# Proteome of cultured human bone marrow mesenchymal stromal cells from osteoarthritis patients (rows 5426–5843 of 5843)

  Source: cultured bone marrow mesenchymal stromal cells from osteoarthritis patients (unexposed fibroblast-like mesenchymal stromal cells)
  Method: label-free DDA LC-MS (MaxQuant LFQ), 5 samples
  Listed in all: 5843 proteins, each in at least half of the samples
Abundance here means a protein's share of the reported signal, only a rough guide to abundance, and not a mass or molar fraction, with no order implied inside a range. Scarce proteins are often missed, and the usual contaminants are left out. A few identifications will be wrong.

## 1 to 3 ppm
  ALDH1A2 Retinal dehydrogenase 2 [O94788]
  ALDH1A3 Retinaldehyde dehydrogenase 3 [P47895]
  ALG6 Dolichyl pyrophosphate Man9GlcNAc2 alpha-1,3-glucosyltransferase [Q9Y672]
  ANKH Mineralization regulator ANKH [Q9HCJ1]
  ANKRD16 Ankyrin repeat domain-containing protein 16 [Q6P6B7]
  ANKRD50 Ankyrin repeat domain-containing protein 50 [Q9ULJ7]
  AP5S1 AP-5 complex subunit sigma-1 [Q9NUS5]
  ARHGAP24 Rho GTPase-activating protein 24 [Q8N264]
  AS3MT Arsenite methyltransferase [Q9HBK9]
  ATG101 Autophagy-related protein 101 [Q9BSB4]
  ATPAF2 ATP synthase mitochondrial F1 complex assembly factor 2 [Q8N5M1]
  ATRN Attractin [O75882]
  B4GALT7 Beta-1,4-galactosyltransferase 7 [Q9UBV7]
  BCL2L1 Bcl-2-like protein 1 [Q07817]
  BCR Breakpoint cluster region protein [P11274]
  BORCS8 BLOC-1-related complex subunit 8 [Q96FH0]
  BTBD2 BTB/POZ domain-containing protein 2 [Q9BX70]
  C11orf98 Uncharacterized protein C11orf98 [E9PRG8]
  C1GALT1C1 C1GALT1-specific chaperone 1 [Q96EU7]
  C1orf52 UPF0690 protein C1orf52 [Q8N6N3]
  C1RL Complement C1r subcomponent-like protein [Q9NZP8]
  CAAP1 Caspase activity and apoptosis inhibitor 1 [Q9H8G2]
  CAND2 Cullin-associated NEDD8-dissociated protein 2 [O75155]
  CAVIN2 Caveolae-associated protein 2 [O95810]
  CBX6 Chromobox protein homolog 6 [O95503]
  CDK12 Cyclin-dependent kinase 12 [Q9NYV4]
  CEMIP2 Cell surface hyaluronidase CEMIP2 [Q9UHN6]
  CENPV Centromere protein V [Q7Z7K6]
  CEP43 Centrosomal protein 43 [O95684]
  CFH Complement factor H [P08603]
  CGREF1 Cell growth regulator with EF hand domain protein 1 [Q99674]
  CHSY3 Chondroitin sulfate synthase 3 [Q70JA7]
  CIAO2A Cytosolic iron-sulfur assembly component 2A [Q9H5X1]
  CKMT1A/CKMT2 Creatine kinase U-type, mitochondrial [P12532]
  CLEC3B Tetranectin [P05452]
  CLUH Clustered mitochondria protein homolog [O75153]
  CMTR1 Cap-specific mRNA (nucleoside-2'-O-)-methyltransferase 1 [Q8N1G2]
  CNIH1 Protein cornichon homolog 1 [O95406]
  COIL Coilin [P38432]
  COPRS Coordinator of PRMT5 and differentiation stimulator [Q9NQ92]
  COQ3 Ubiquinone biosynthesis O-methyltransferase, mitochondrial [Q9NZJ6]
  CPNE7 Copine-7 [Q9UBL6]
  CRIPT Cysteine-rich PDZ-binding protein [Q9P021]
  CSGALNACT2 Chondroitin sulfate N-acetylgalactosaminyltransferase 2 [Q8N6G5]
  CTSS Cathepsin S [P25774]
  DAGLB Diacylglycerol lipase-beta [Q8NCG7]
  DALRD3 DALR anticodon-binding domain-containing protein 3 [Q5D0E6]
  DCAF6 DDB1- and CUL4-associated factor 6 [Q58WW2]
  DDX39A ATP-dependent RNA helicase DDX39A [O00148]
  DDX49 Probable ATP-dependent RNA helicase DDX49 [Q9Y6V7]
  DHDDS Dehydrodolichyl diphosphate synthase complex subunit DHDDS [Q86SQ9]
  DHX40 Probable ATP-dependent RNA helicase DHX40 [Q8IX18]
  DICER1 Endoribonuclease Dicer [Q9UPY3]
  DNAAF10 Dynein axonemal assembly factor 10 [Q96MX6]
  DNAJB14 DnaJ homolog subfamily B member 14 [Q8TBM8]
  DNTTIP1 Deoxynucleotidyltransferase terminal-interacting protein 1 [Q9H147]
  EBP 3-beta-hydroxysteroid-Delta(8),Delta(7)-isomerase [Q15125]
  ELP6 Elongator complex protein 6 [Q0PNE2]
  ENOSF1 Mitochondrial enolase superfamily member 1 [Q7L5Y1]
  EPHX2 Bifunctional epoxide hydrolase 2 [P34913]
  ERRFI1 ERBB receptor feedback inhibitor 1 [Q9UJM3]
  EVA1A Protein eva-1 homolog A [Q9H8M9]
  EXOSC5 Exosome complex component RRP46 [Q9NQT4]
  FANCA Fanconi anemia group A protein [O15360]
  FRMD4A FERM domain-containing protein 4A [Q9P2Q2]
  FZD6 Frizzled-6 [O60353]
  GALK2 N-acetylgalactosamine kinase [Q01415]
  GASK1B Golgi-associated kinase 1B [Q6UWH4]
  GCAT 2-amino-3-ketobutyrate coenzyme A ligase, mitochondrial [O75600]
  GFER FAD-linked sulfhydryl oxidase ALR [P55789]
  GGA3 ADP-ribosylation factor-binding protein GGA3 [Q9NZ52]
  GTPBP2 GTP-binding protein 2 [Q9BX10]
  HACL1 2-hydroxyacyl-CoA lyase 1 [Q9UJ83]
  HLCS Biotin--protein ligase [P50747]
  HMGCS1 Hydroxymethylglutaryl-CoA synthase, cytoplasmic [Q01581]
  HSPA1L Heat shock 70 kDa protein 1-like [P34931]
  IFRD2 Interferon-related developmental regulator 2 [Q12894]
  IFT57 Intraflagellar transport protein 57 homolog [Q9NWB7]
  INTS2 Integrator complex subunit 2 [Q9H0H0]
  IQGAP3 Ras GTPase-activating-like protein IQGAP3 [Q86VI3]
  KCTD7 BTB/POZ domain-containing protein KCTD7 [Q96MP8]
  KDM4A Lysine-specific demethylase 4A [O75164]
  KIAA0319L Dyslexia-associated protein KIAA0319-like protein [Q8IZA0]
  KIF7 Kinesin-like protein KIF7 [Q2M1P5]
  KMT2A Histone-lysine N-methyltransferase 2A [Q03164]
  KSR1 Kinase suppressor of Ras 1 [Q8IVT5]
  KTI12 Protein KTI12 homolog [Q96EK9]
  LCMT2 tRNA wybutosine-synthesizing protein 4 [O60294]
  LRRC1 Leucine-rich repeat-containing protein 1 [Q9BTT6]
  LRRC32 Transforming growth factor beta activator LRRC32 [Q14392]
  LRRN4CL LRRN4 C-terminal-like protein [Q8ND94]
  LRWD1 Leucine-rich repeat and WD repeat-containing protein 1 [Q9UFC0]
  LUC7L Putative RNA-binding protein Luc7-like 1 [Q9NQ29]
  MAK16 Protein MAK16 homolog [Q9BXY0]
  MAST3 Microtubule-associated serine/threonine-protein kinase 3 [O60307]
  MBD1 Methyl-CpG-binding domain protein 1 [Q9UIS9]
  MBNL2 Muscleblind-like protein 2 [Q5VZF2]
  MCOLN1 Mucolipin-1 [Q9GZU1]
  MED12 Mediator of RNA polymerase II transcription subunit 12 [Q93074]
  MED16 Mediator of RNA polymerase II transcription subunit 16 [Q9Y2X0]
  MED25 Mediator of RNA polymerase II transcription subunit 25 [Q71SY5]
  MED28 Mediator of RNA polymerase II transcription subunit 28 [Q9H204]
  MED29 Mediator of RNA polymerase II transcription subunit 29 [Q9NX70]
  MELTF Melanotransferrin [P08582]
  METTL16 RNA N(6)-adenosine-methyltransferase METTL16 [Q86W50]
  MLLT11 Protein AF1q [Q13015]
  MLYCD Malonyl-CoA decarboxylase, mitochondrial [O95822]
  MORC2 ATPase MORC2 [Q9Y6X9]
  MPC1 Mitochondrial pyruvate carrier 1 [Q9Y5U8]
  MRPL32 Large ribosomal subunit protein bL32m [Q9BYC8]
  MRTO4 mRNA turnover protein 4 homolog [Q9UKD2]
  MSH6 DNA mismatch repair protein Msh6 [P52701]
  MTHFR Methylenetetrahydrofolate reductase (NADPH) [P42898]
  MTHFS 5-formyltetrahydrofolate cyclo-ligase [P49914]
  NAA40 N-alpha-acetyltransferase 40 [Q86UY6]
  NATD1 Protein NATD1 [Q8N6N6]
  NBDY Negative regulator of P-body association [A0A0U1RRE5]
  NCAPD2 Condensin complex subunit 1 [Q15021]
  NCK2 Cytoplasmic protein NCK2 [O43639]
  NEK8 Serine/threonine-protein kinase Nek8 [Q86SG6]
  NIN Ninein [Q8N4C6]
  NKIRAS2 NF-kappa-B inhibitor-interacting Ras-like protein 2 [Q9NYR9]
  NOP14 Nucleolar protein 14 [P78316]
  NOP53 Ribosome biogenesis protein NOP53 [Q9NZM5]
  NSD2 Histone-lysine N-methyltransferase NSD2 [O96028]
  NSMCE1 Non-structural maintenance of chromosomes element 1 homolog [Q8WV22]
  OSBPL6 Oxysterol-binding protein-related protein 6 [Q9BZF3]
  P2RX4 P2X purinoceptor 4 [Q99571]
  PALS1 Protein PALS1 [Q8N3R9]
  PANX1 Pannexin-1 [Q96RD7]
  PFKFB2 6-phosphofructo-2-kinase/fructose-2,6-bisphosphatase 2 [O60825]
  PI4KB Phosphatidylinositol 4-kinase beta [Q9UBF8]
  PLAU Urokinase-type plasminogen activator [P00749]
  PLD2 Phospholipase D2 [O14939]
  PNPLA2 Patatin-like phospholipase domain-containing protein 2 [Q96AD5]
  POGZ Pogo transposable element with ZNF domain [Q7Z3K3]
  POLA2 DNA polymerase alpha subunit B [Q14181]
  POMGNT2 Protein O-linked-mannose beta-1,4-N-acetylglucosaminyltransferase 2 [Q8NAT1]
  PPHLN1 Periphilin-1 [Q8NEY8]
  PPP4R3A Serine/threonine-protein phosphatase 4 regulatory subunit 3A [Q6IN85]
  PRCC Proline-rich protein PRCC [Q92733]
  PRPF38B Pre-mRNA-splicing factor 38B [Q5VTL8]
  PSTPIP2 Proline-serine-threonine phosphatase-interacting protein 2 [Q9H939]
  PTPN2 Tyrosine-protein phosphatase non-receptor type 2 [P17706]
  PTPRA Receptor-type tyrosine-protein phosphatase alpha [P18433]
  PYROXD1 Pyridine nucleotide-disulfide oxidoreductase domain-containing protein 1 [Q8WU10]
  PYROXD2 Pyridine nucleotide-disulfide oxidoreductase domain-containing protein 2 [Q8N2H3]
  PYURF Protein preY, mitochondrial [Q96I23]
  RAB3IL1 Guanine nucleotide exchange factor for Rab-3A [Q8TBN0]
  RAPGEF1 Rap guanine nucleotide exchange factor 1 [Q13905]
  RBKS Ribokinase [Q9H477]
  RGL2 Ral guanine nucleotide dissociation stimulator-like 2 [O15211]
  RGS20 Regulator of G-protein signaling 20 [O76081]
  RIN1 Ras and Rab interactor 1 [Q13671]
  RNF146 E3 ubiquitin-protein ligase RNF146 [Q9NTX7]
  RSL24D1 Probable ribosome biogenesis protein RLP24 [Q9UHA3]
  RYBP RING1 and YY1-binding protein [Q8N488]
  SATB2 DNA-binding protein SATB2 [Q9UPW6]
  SCAF4 SR-related and CTD-associated factor 4 [O95104]
  SCYL3 Protein-associating with the carboxyl-terminal domain of ezrin [Q8IZE3]
  SDC4 Syndecan-4 [P31431]
  SELENOH Selenoprotein H [Q8IZQ5]
  SERPINI1 Neuroserpin [Q99574]
  SETD1A Histone-lysine N-methyltransferase SETD1A [O15047]
  SH3RF3 E3 ubiquitin-protein ligase SH3RF3 [Q8TEJ3]
  SLC20A1 Sodium-dependent phosphate transporter 1 [Q8WUM9]
  SLC26A11 Sodium-independent sulfate anion transporter [Q86WA9]
  SLC2A10 Solute carrier family 2, facilitated glucose transporter member 10 [O95528]
  SLC6A9 Sodium- and chloride-dependent glycine transporter 1 [P48067]
  SNX24 Sorting nexin-24 [Q9Y343]
  SPAST Spastin [Q9UBP0]
  SPHK2 Sphingosine kinase 2 [Q9NRA0]
  STAT5A Signal transducer and activator of transcription 5A [P42229]
  STS Steryl-sulfatase [P08842]
  SURF1 Surfeit locus protein 1 [Q15526]
  TAF6 Transcription initiation factor TFIID subunit 6 [P49848]
  TANC2 Protein TANC2 [Q9HCD6]
  TANGO2 Transport and Golgi organization protein 2 homolog [Q6ICL3]
  TATDN3 Deoxyribonuclease TATDN3 [Q17R31]
  TBL1X/TBL1Y F-box-like/WD repeat-containing protein TBL1X [O60907]
  TCTN3 Tectonic-3 [Q6NUS6]
  TMEM168 Transmembrane protein 168 [Q9H0V1]
  TMEM201 Transmembrane protein 201 [Q5SNT2]
  TMEM259 Membralin [Q4ZIN3]
  TOM1L1 TOM1-like protein 1 [O75674]
  TRAPPC2L Trafficking protein particle complex subunit 2-like protein [Q9UL33]
  TREX1 Three-prime repair exonuclease 1 [Q9NSU2]
  TRMT61A tRNA (adenine(58)-N(1))-methyltransferase catalytic subunit TRMT61A [Q96FX7]
  UBR5 E3 ubiquitin-protein ligase UBR5 [O95071]
  UBR7 Putative E3 ubiquitin-protein ligase UBR7 [Q8N806]
  UMAD1 UBAP1-MVB12-associated (UMA)-domain containing protein 1 [C9J7I0]
  URB2 Unhealthy ribosome biogenesis protein 2 homolog [Q14146]
  USF1 Upstream stimulatory factor 1 [P22415]
  USP9Y Ubiquitin carboxyl-terminal hydrolase 9Y [O00507]
  UTP3 Something about silencing protein 10 [Q9NQZ2]
  UTP6 U3 small nucleolar RNA-associated protein 6 homolog [Q9NYH9]
  VHL von Hippel-Lindau disease tumor suppressor [P40337]
  WASF3 Actin-binding protein WASF3 [Q9UPY6]
  WDR75 WD repeat-containing protein 75 [Q8IWA0]
  WIZ Protein Wiz [O95785]
  YRDC Threonylcarbamoyl-AMP synthase [Q86U90]
  YTHDC1 YTH domain-containing protein 1 [Q96MU7]
  ZBTB7A Zinc finger and BTB domain-containing protein 7A [O95365]
  ZC3H13 Zinc finger CCCH domain-containing protein 13 [Q5T200]
  ZDHHC17 Palmitoyltransferase ZDHHC17 [Q8IUH5]
  ZNF593 Zinc finger protein 593 [O00488]
  ZNF706 Zinc finger protein 706 [Q9Y5V0]
  ZNF830 Zinc finger protein 830 [Q96NB3]

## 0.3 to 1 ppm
  ABHD5 1-acylglycerol-3-phosphate O-acyltransferase ABHD5 [Q8WTS1]
  ABHD6 Monoacylglycerol lipase ABHD6 [Q9BV23]
  ADH1B All-trans-retinol dehydrogenase [NAD(+)] ADH1B [P00325]
  AGTPBP1 Cytosolic carboxypeptidase 1 [Q9UPW5]
  AIRIM AFG2-interacting ribosome maturation factor [Q9NX04]
  ALG3 Dol-P-Man:Man(5)GlcNAc(2)-PP-Dol alpha-1,3-mannosyltransferase [Q92685]
  ANAPC10 Anaphase-promoting complex subunit 10 [Q9UM13]
  ANAPC2 Anaphase-promoting complex subunit 2 [Q9UJX6]
  ARNT Aryl hydrocarbon receptor nuclear translocator [P27540]
  ASB6 Ankyrin repeat and SOCS box protein 6 [Q9NWX5]
  ATF6B Cyclic AMP-dependent transcription factor ATF-6 beta [Q99941]
  ATG2A Autophagy-related protein 2 homolog A [Q2TAZ0]
  ATM Serine-protein kinase ATM [Q13315]
  ATXN1 Ataxin-1 [P54253]
  BACH1 Transcription regulator protein BACH1 [O14867]
  BBS5 BBSome complex member BBS5 [Q8N3I7]
  BMP1/TLL2 Bone morphogenetic protein 1 [P13497]
  C4A/C4B Complement C4-A [P0C0L4]
  CASP6 Caspase-6 [P55212]
  CCDC8 Coiled-coil domain-containing protein 8 [Q9H0W5]
  CDH6 Cadherin-6 [P55285]
  CDK1 Cyclin-dependent kinase 1 [P06493]
  CDK14 Cyclin-dependent kinase 14 [O94921]
  CDK2 Cyclin-dependent kinase 2 [P24941]
  CDKAL1 Threonylcarbamoyladenosine tRNA methylthiotransferase [Q5VV42]
  CENPI Centromere protein I [Q92674]
  CENPT Centromere protein T [Q96BT3]
  CERS6 Ceramide synthase 6 [Q6ZMG9]
  CINP Cyclin-dependent kinase 2-interacting protein [Q9BW66]
  CMC4 Cx9C motif-containing protein 4 [P56277]
  CMSS1 Protein CMSS1 [Q9BQ75]
  CNNM3 Metal transporter CNNM3 [Q8NE01]
  CNTN1 Contactin-1 [Q12860]
  CNTROB Centrobin [Q8N137]
  COL18A1 Collagen alpha-1(XVIII) chain [P39060]
  COLEC12 Collectin-12 [Q5KU26]
  COMTD1 Catechol O-methyltransferase domain-containing protein 1 [Q86VU5]
  COQ8B Atypical kinase COQ8B, mitochondrial [Q96D53]
  CPEB4 Cytoplasmic polyadenylation element-binding protein 4 [Q17RY0]
  CREB3L1 Cyclic AMP-responsive element-binding protein 3-like protein 1 [Q96BA8]
  CTDSPL2 CTD small phosphatase-like protein 2 [Q05D32]
  CTSK Cathepsin K [P43235]
  CXorf38 Uncharacterized protein CXorf38 [Q8TB03]
  CYBC1 Cytochrome b-245 chaperone 1 [Q9BQA9]
  DACT1 Dapper homolog 1 [Q9NYF0]
  DERPC Decreased expression in renal and prostate cancer protein [P0CG12]
  DHPS Deoxyhypusine synthase [P49366]
  DLC1 Rho GTPase-activating protein 7 [Q96QB1]
  DNM1 Dynamin-1 [A0A0D9SFE4]
  DOP1B Protein DOP1B [Q9Y3R5]
  DPAGT1 UDP-N-acetylglucosamine--dolichyl-phosphate N-acetylglucosaminephosphotransferase [Q9H3H5]
  DPH1 2-(3-amino-3-carboxypropyl)histidine synthase subunit 1 [Q9BZG8]
  DUS3L tRNA-dihydrouridine(47) synthase [NAD(P)(+)]-like [Q96G46]
  EFCAB14 EF-hand calcium-binding domain-containing protein 14 [O75071]
  ERAL1 GTPase Era, mitochondrial [O75616]
  ERCC5 DNA excision repair protein ERCC-5 [P28715]
  ESS2 Splicing factor ESS-2 homolog [Q96DF8]
  FAT4 Protocadherin Fat 4 [Q6V0I7]
  FEZ1 Fasciculation and elongation protein zeta-1 [Q99689]
  FGD4 FYVE, RhoGEF and PH domain-containing protein 4 [Q96M96]
  FKRP Ribitol 5-phosphate transferase FKRP [Q9H9S5]
  GFPT2 Glutamine--fructose-6-phosphate aminotransferase [isomerizing] 2 [O94808]
  GGA2 ADP-ribosylation factor-binding protein GGA2 [Q9UJY4]
  GLCCI1 Glucocorticoid-induced transcript 1 protein [Q86VQ1]
  GNA12 Guanine nucleotide-binding protein subunit alpha-12 [Q03113]
  GNG7 Guanine nucleotide-binding protein G(I)/G(S)/G(O) subunit gamma-7 [O60262]
  GPAT4 Glycerol-3-phosphate acyltransferase 4 [Q86UL3]
  GPC4 Glypican-4 [O75487]
  GPC6 Glypican-6 [Q9Y625]
  GPR180 Integral membrane protein GPR180 [Q86V85]
  GPR89A/GPR89B Golgi pH regulator A [B7ZAQ6]
  GPSM2 G-protein-signaling modulator 2 [P81274]
  GRAMD4 GRAM domain-containing protein 4 [Q6IC98]
  GRB10 Growth factor receptor-bound protein 10 [Q13322]
  GTF2E2 Transcription initiation factor IIE subunit beta [P29084]
  GTF2H5 General transcription factor IIH subunit 5 [Q6ZYL4]
  GXYLT2 Glucoside xylosyltransferase 2 [A0PJZ3]
  HBEGF Proheparin-binding EGF-like growth factor [Q99075]
  HECA Headcase protein homolog [Q9UBI9]
  HELZ Probable helicase with zinc finger domain [P42694]
  HMG20B SWI/SNF-related matrix-associated actin-dependent regulator of chromatin subfamily E member 1-related [Q9P0W2]
  HMGN4 High mobility group nucleosome-binding domain-containing protein 4 [O00479]
  HMGN5 High mobility group nucleosome-binding domain-containing protein 5 [P82970]
  HOOK2 Protein Hook homolog 2 [Q96ED9]
  IDNK Probable gluconokinase [Q5T6J7]
  IDS Iduronate 2-sulfatase [P22304]
  IFIT1 Antiviral innate immune response effector IFIT1 [P09914]
  IFIT2 Interferon-induced protein with tetratricopeptide repeats 2 [P09913]
  IRAK1 Interleukin-1 receptor-associated kinase 1 [P51617]
  KCT2 Keratinocyte-associated transmembrane protein 2 [Q8NC54]
  KCTD3 BTB/POZ domain-containing protein KCTD3 [Q9Y597]
  KDM1B Lysine-specific histone demethylase 2 [Q8NB78]
  KDM2A Lysine-specific demethylase 2A [Q9Y2K7]
  KDM3B Lysine-specific demethylase 3B [Q7LBC6]
  KIF23 Kinesin-like protein KIF23 [Q02241]
  KYNU Kynureninase [Q16719]
  LACC1 Purine nucleoside phosphorylase LACC1 [Q8IV20]
  LIMD2 LIM domain-containing protein 2 [Q9BT23]
  LRMDA Leucine-rich melanocyte differentiation-associated protein [Q9H2I8]
  LRRC14 Leucine-rich repeat-containing protein 14 [Q15048]
  MANEA Glycoprotein endo-alpha-1,2-mannosidase [Q5SRI9]
  MARS2 Methionine--tRNA ligase, mitochondrial [Q96GW9]
  MBP Myelin basic protein [P02686]
  MCC Colorectal mutant cancer protein [P23508]
  MCL1 Induced myeloid leukemia cell differentiation protein Mcl-1 [Q07820]
  MCM2 DNA replication licensing factor MCM2 [P49736]
  MCM3 DNA replication licensing factor MCM3 [P25205]
  MCM4 DNA replication licensing factor MCM4 [P33991]
  MED30 Mediator of RNA polymerase II transcription subunit 30 [Q96HR3]
  METTL1 tRNA (guanine-N(7)-)-methyltransferase [Q9UBP6]
  MINDY4 Probable ubiquitin carboxyl-terminal hydrolase MINDY-4 [Q4G0A6]
  MPHOSPH6 M-phase phosphoprotein 6 [Q99547]
  MPP2 MAGUK p55 subfamily member 2 [Q14168]
  MPZL3 Myelin protein zero like 3 [E9PPB1]
  MRFAP1 MORF4 family-associated protein 1 [Q9Y605]
  MRGBP MRG/MORF4L-binding protein [Q9NV56]
  MTFMT Methionyl-tRNA formyltransferase, mitochondrial [Q96DP5]
  MTG1 Mitochondrial ribosome-associated GTPase 1 [Q9BT17]
  MUC1 Mucin-1 [P15941]
  NACC1 Nucleus accumbens-associated protein 1 [Q96RE7]
  NCAM1 Neural cell adhesion molecule 1 [P13591]
  NCAPG Condensin complex subunit 3 [Q9BPX3]
  NCBP2AS2 Protein NCBP2AS2 [Q69YL0]
  NDEL1 Nuclear distribution protein nudE-like 1 [Q9GZM8]
  NEMP1 Nuclear envelope integral membrane protein 1 [O14524]
  NOCT Nocturnin [Q9UK39]
  OLFML2A Olfactomedin-like protein 2A [Q68BL7]
  OSBPL2 Oxysterol-binding protein-related protein 2 [Q9H1P3]
  PAMR1 Inactive serine protease PAMR1 [Q6UXH9]
  PARD3 Partitioning defective 3 homolog [Q8TEW0]
  PCDHGB5 Protocadherin gamma-B5 [Q9Y5G0]
  PHKA2 Phosphorylase b kinase regulatory subunit alpha, liver isoform [P46019]
  PHRF1 PHD and RING finger domain-containing protein 1 [Q9P1Y6]
  PLD1 Phospholipase D1 [Q13393]
  PLEKHF2 Pleckstrin homology domain-containing family F member 2 [Q9H8W4]
  PLSCR1 Phospholipid scramblase 1 [O15162]
  PLSCR4 Phospholipid scramblase 4 [Q9NRQ2]
  POLR3F DNA-directed RNA polymerase III subunit RPC6 [Q9H1D9]
  PRPF18 Pre-mRNA-splicing factor 18 [Q99633]
  PRUNE2 Protein prune homolog 2 [Q8WUY3]
  PSMG4 Proteasome assembly chaperone 4 [Q5JS54]
  RBM19 Probable RNA-binding protein 19 [Q9Y4C8]
  RBPJ Recombining binding protein suppressor of hairless [Q06330]
  RIF1 Telomere-associated protein RIF1 [Q5UIP0]
  RPS6KA4 Ribosomal protein S6 kinase alpha-4 [O75676]
  RPS6KB2 Ribosomal protein S6 kinase beta-2 [Q9UBS0]
  S100A2 S100 calcium binding protein A2 [Q5RHS7]
  S100A3 Protein S100-A3 [P33764]
  SCD Stearoyl-CoA desaturase [O00767]
  SERF2 Small EDRK-rich factor 2 [P84101]
  SGF29 SAGA-associated factor 29 [Q96ES7]
  SHARPIN Sharpin [Q9H0F6]
  SLC25A19 Mitochondrial thiamine pyrophosphate carrier [Q9HC21]
  SLC25A40 Mitochondrial glutathione transporter SLC25A40 [Q8TBP6]
  SLC30A5 Proton-coupled zinc antiporter SLC30A5 [Q8TAD4]
  SLU7 Pre-mRNA-splicing factor SLU7 [O95391]
  SLX9 Ribosome biogenesis protein SLX9 homolog [Q9NSI2]
  SNIP1 Smad nuclear-interacting protein 1 [Q8TAD8]
  SNTA1 Alpha-1-syntrophin [Q13424]
  SORT1 Sortilin [Q99523]
  SS18 Protein SSXT [Q15532]
  STARD5 StAR-related lipid transfer protein 5 [Q9NSY2]
  SULT1A4/SULT1A3 Sulfotransferase 1A4 [P0DMN0]
  TAOK2 Serine/threonine-protein kinase TAO2 [Q9UL54]
  TDP1 Tyrosyl-DNA phosphodiesterase 1 [Q9NUW8]
  TFDP1 Transcription factor Dp-1 [Q14186]
  TLK2 Serine/threonine-protein kinase tousled-like 2 [Q86UE8]
  TMEM175 Endosomal/lysosomal proton channel TMEM175 [Q9BSA9]
  TMEM59 Transmembrane protein 59 [Q9BXS4]
  TNK2 Activated CDC42 kinase 1 [Q07912]
  TSPAN14 Tetraspanin-14 [Q8NG11]
  TSR3 18S rRNA aminocarboxypropyltransferase [Q9UJK0]
  TTC17 Tetratricopeptide repeat protein 17 [Q96AE7]
  TWSG1 Twisted gastrulation protein homolog 1 [Q9GZX9]
  UBL3 Ubiquitin-like protein 3 [O95164]
  USP46 Ubiquitin carboxyl-terminal hydrolase 46 [P62068]
  WBP4 WW domain-binding protein 4 [O75554]
  WDR20 WD repeat-containing protein 20 [Q8TBZ3]
  WNT5A Protein Wnt-5a [P41221]
  XPO6 Exportin-6 [Q96QU8]
  XPR1 Solute carrier family 53 member 1 [Q9UBH6]
  XYLT2 Xylosyltransferase 2 [Q9H1B5]
  ZDHHC13 Palmitoyltransferase ZDHHC13 [Q8IUH4]
  ZFP36 mRNA decay activator protein ZFP36 [P26651]
  ZMYM4 Zinc finger MYM-type protein 4 [Q5VZL5]

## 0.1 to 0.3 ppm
  ANKRD11 Ankyrin repeat domain-containing protein 11 [Q6UB99]
  ANXA3 Annexin A3 [P12429]
  ATF2 Cyclic AMP-dependent transcription factor ATF-2 [P15336]
  ATG13 Autophagy-related protein 13 [O75143]
  BRD2 Bromodomain-containing protein 2 [P25440]
  CUSTOS Protein CUSTOS [Q96C57]
  DOLK Dolichol kinase [Q9UPQ8]
  GLI2 Zinc finger protein GLI2 [P10070]
  KDELR2 ER lumen protein-retaining receptor 2 [P33947]
  KIF16B Kinesin-like protein KIF16B [Q96L93]
  LYRM1 LYR motif-containing protein 1 [O43325]
  MCM6 DNA replication licensing factor MCM6 [Q14566]
  MCM7 DNA replication licensing factor MCM7 [P33993]
  MX1 Interferon-induced GTP-binding protein Mx1 [P20591]
  NDN Necdin [Q99608]
  NHSL3 NHS-like protein 3 [Q9P206]
  PGM5 Phosphoglucomutase-like protein 5 [Q15124]
  SLC9B2 Sodium/hydrogen exchanger 9B2 [Q86UD5]
  SMC2 Structural maintenance of chromosomes protein 2 [O95347]
  SMC4 Structural maintenance of chromosomes protein 4 [Q9NTJ3]
  SRPX2 Sushi repeat-containing protein SRPX2 [O60687]
  SUSD5 Sushi domain-containing protein 5 [O60279]
  TARBP1 tRNA (guanosine(18)-2'-O)-methyltransferase TARBP1 [Q13395]
  TYMS Thymidylate synthase [P04818]

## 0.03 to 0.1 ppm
  TINAGL1 Tubulointerstitial nephritis antigen-like [Q9GZM7]